# CLOCK chromatin immunoprecipitation versus IgG control in mouse liver at ZT7

Formaldehyde-crosslinked livers from C57BL/6N mice collected at ZT7, the peak of CLOCK/BMAL1 chromatin binding in the liver, were used to prepare sheared nuclear chromatin. This chromatin was immunoprecipitated with an anti-CLOCK antibody or with non-specific IgG. CLOCK is a bHLH-PAS transcription factor and histone acetyltransferase that forms the core circadian activator complex with BMAL1.

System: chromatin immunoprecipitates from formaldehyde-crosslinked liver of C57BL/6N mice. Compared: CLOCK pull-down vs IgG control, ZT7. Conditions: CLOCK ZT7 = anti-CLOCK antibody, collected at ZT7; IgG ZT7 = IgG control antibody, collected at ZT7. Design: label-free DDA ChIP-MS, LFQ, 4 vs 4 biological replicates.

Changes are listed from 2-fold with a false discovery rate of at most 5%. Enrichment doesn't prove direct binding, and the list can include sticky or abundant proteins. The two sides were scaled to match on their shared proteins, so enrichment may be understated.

Of 2726 proteins tested, 56 were enriched.

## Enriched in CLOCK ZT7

| gene | protein name | factor | replicates agreeing | q |
| --- | --- | --- | --- | --- |
| Tjp3 | Tight junction protein ZO-3 | 16x | 4/4 | 0.03 |
| Magi1 | Membrane-associated guanylate kinase, WW and PDZ domain-containing protein 1 | 16x | 4/4 | 0.03 |
| Pspc1 | Paraspeckle component 1 | 15x | 4/4 | 0.04 |
| Pard3 | Partitioning defective 3 homolog | 11x | 4/4 | 0.04 |
| Akap8 | A-kinase anchor protein 8 | 7x | 4/4 | 0.03 |
| Stat5b/Stat5a | Signal transducer and activator of transcription 5B | 7x | 4/4 | 0.03 |
| Rbm4 | RNA-binding protein 4 | 5.7x | 4/4 | 0.04 |
| Znf326 | DBIRD complex subunit ZNF326 | 5.3x | 4/4 | 0.04 |
| Fubp3 | Far upstream element (FUSE) binding protein 3 | 5.2x | 4/4 | 0.03 |
| Myef2 | Myelin expression factor 2 | 5.1x | 4/4 | 0.03 |
| Tjp1 | Tight junction protein 1 | 5.1x | 4/4 | 0.04 |
| Magix | PDZ domain-containing protein MAGIX | 4.9x | 4/4 | 0.03 |
| Dazap1 | DAZ-associated protein 1 | 4.8x | 4/4 | 0.05 |
| Tjp2 | Tight junction protein 2 | 4.5x | 4/4 | 0.04 |
| Nono | Non-POU domain-containing octamer-binding protein | 4.4x | 4/4 | 0.03 |
| Sfpq | Splicing factor, proline- and glutamine-rich | 4.3x | 4/4 | 0.03 |
| Rbm14 | RNA-binding protein 14 | 4.1x | 4/4 | 0.03 |
| Fndc3a | Fibronectin type-III domain-containing protein 3A | 3.9x | 4/4 | 0.03 |
| Gopc | Golgi-associated PDZ and coiled-coil motif-containing protein | 3.8x | 4/4 | 0.04 |
| Nampt | Nicotinamide phosphoribosyltransferase | 3.4x | 4/4 | 0.05 |
| Ppil2 | RING-type E3 ubiquitin-protein ligase PPIL2 | 3.4x | 4/4 | 0.04 |
| Rbmx | RNA-binding motif protein, X chromosome | 3x | 4/4 | 0.05 |
| Prox1 | Prospero homeobox protein 1 | 3x | 4/4 | 0.03 |
| Fus | RNA-binding protein FUS | 3x | 4/4 | 0.03 |
| Sart1 | U4/U6.U5 tri-snRNP-associated protein 1 | 2.9x | 4/4 | 0.04 |
| Hmgcs1 | Hydroxymethylglutaryl-CoA synthase, cytoplasmic | 2.8x | 4/4 | 0.05 |
| Rigi | Antiviral innate immune response receptor RIG-I | 2.7x | 4/4 | 0.03 |
| Nfix | Nuclear factor 1 | 2.5x | 4/4 | 0.04 |
| Tns2 | Tensin-2 | 2.5x | 4/4 | 0.03 |
| Pabpc4 | Polyadenylate-binding protein | 2.4x | 4/4 | 0.03 |
| Sec24a | Protein transport protein Sec24A | 2.2x | 4/4 | 0.04 |
| Hnf4a | Hepatocyte nuclear factor 4-alpha | 2.1x | 4/4 | 0.03 |
| Gcn1 | Stalled ribosome sensor GCN1 | 2.1x | 4/4 | 0.03 |

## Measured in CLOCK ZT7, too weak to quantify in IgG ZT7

| symbol | protein name | replicates detected |
| --- | --- | --- |
| Clock | Circadian locomoter output cycles protein kaput | 4/4 |
| Q91Z58 | Uncharacterized protein C6orf132 homolog | 4/4 |
| Huwe1 | E3 ubiquitin-protein ligase HUWE1 | 4/4 |
| Plekha5 | Pleckstrin homology domain containing, family A member 5 | 4/4 |
| Npas2 | Neuronal PAS domain-containing protein 2 | 4/4 |
| Bmal1 | Basic helix-loop-helix ARNT-like protein 1 | 4/4 |
| Msr1 | Macrophage scavenger receptor types I and II | 4/4 |
| Phf3 | PHD finger protein 3 | 4/4 |
| Nadsyn1 | Glutamine-dependent NAD(+) synthetase | 4/4 |
| Pdzd8 | PDZ domain-containing protein 8 | 4/4 |
| Kidins220 | Kinase D-interacting substrate of 220 kDa | 4/4 |
| Magi3 | Membrane-associated guanylate kinase, WW and PDZ domain-containing protein 3 | 4/4 |
| Msrb1 | Methionine-R-sulfoxide reductase B1 | 4/4 |
| Ints3 | Integrator complex subunit 3 | 4/4 |
| Pgm3 | Phosphoacetylglucosamine mutase | 4/4 |
| Cipc | CLOCK-interacting pacemaker | 4/4 |
| Gbp6 | Guanylate-binding protein 6 | 4/4 |
| Patj | InaD-like protein | 4/4 |
| Bcl9l | B-cell CLL/lymphoma 9-like protein | 4/4 |
| Rapgef4 | Rap guanine nucleotide exchange factor 4 | 4/4 |
| Ubxn4 | UBX domain-containing protein 4 | 4/4 |
| Serpinb6 | Serpin B6 | 4/4 |
| Stag2 | Cohesin subunit SA-2 | 4/4 |

CLOCK, BMAL1 and NPAS2 were detected only in the CLOCK pull-downs. The paraspeckle proteins NONO, SFPQ, PSPC1 and RBM14 were co-enriched, and NONO is a known partner of the circadian machinery. Among the most enriched proteins are tight-junction and polarity scaffolds (ZO-1, ZO-2, ZO-3, MAGI1, PARD3), which are unusual chromatin companions and may partly reflect cross-reactivity of the antibody.